Proteins co-purifying with Strep-tagged MMAR_1667 from Mycobacterium marinum membranes

Membranes from Mycobacterium marinum cultures were solubilized with the mild detergent dodecyl maltoside. Proteins bound to a Strep-tagged version of MMAR_1667, a conserved membrane protein, were captured on Strep-Tactin resin. Pull-downs from wild-type bacteria without a tagged bait served as the control, so proteins enriched over the control are candidate partners of MMAR_1667. The work belongs to a wider study of conserved lipoproteins and the enzymes that build the mycobacterial cell envelope, such as the arabinosyltransferases that make arabinogalactan and lipoarabinomannan.

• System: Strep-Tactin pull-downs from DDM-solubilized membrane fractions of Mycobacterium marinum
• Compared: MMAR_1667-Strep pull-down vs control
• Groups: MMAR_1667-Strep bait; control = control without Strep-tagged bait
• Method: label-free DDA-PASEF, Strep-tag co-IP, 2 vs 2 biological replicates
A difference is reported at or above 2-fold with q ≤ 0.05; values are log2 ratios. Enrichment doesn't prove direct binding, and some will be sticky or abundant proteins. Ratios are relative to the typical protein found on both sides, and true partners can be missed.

Of 669 proteins compared, 2 were enriched.

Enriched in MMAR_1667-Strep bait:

| gene | accession | protein name | log2 ratio | consistent replicates |
| --- | --- | --- | --- | --- |
| MMAR_1667 | B2HHI5 | Conserved membrane protein | +9.5 | 2/2 |
| fadD12 | B2HP78 | Long-chain-fatty-acid--CoA ligase FadD13 | +3.8 | 2/2 |

Apart from the bait, the enriched proteins include a long-chain fatty acid CoA ligase of the FadD family, an enzyme that activates fatty acids and can associate with membranes. This makes it a candidate interaction partner, but co-purification alone does not show a direct contact. The material is an affinity pull-down, so the list does not reflect overall protein abundance in the bacterium.